== PC 18:1_19:2 ==

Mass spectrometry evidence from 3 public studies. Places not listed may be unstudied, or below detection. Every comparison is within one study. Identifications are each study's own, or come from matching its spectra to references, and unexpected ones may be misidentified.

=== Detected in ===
- Hep3B cells (Homo sapiens); 1 study
- blood plasma (Mus musculus); 1 study
- CD8+ T cells (Mus musculus); 1 study

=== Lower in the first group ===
- phosphoethanolamine (1 day) vs control medium [activated OT-I CD8+ T cells from mice expanded in culture]: 1.5-fold (n=5)
- phosphoethanolamine (3 days) vs control medium [activated OT-I CD8+ T cells from mice expanded in culture]: 1.9-fold (n=5)
- phosphoethanolamine (5 days) vs control medium [activated OT-I CD8+ T cells from mice expanded in culture]: 2.3-fold (n=5)
- oleic acid (24 h) vs basal medium, in wild-type PNPLA3 cells [human Hep3B cells expressing wild-type PNPLA3]: 1.7-fold (n=12)
- oleic acid (24 h) vs basal medium, in PNPLA3(I148M) cells [human Hep3B cells expressing PNPLA3(I148M)]: 2.2-fold (n=12)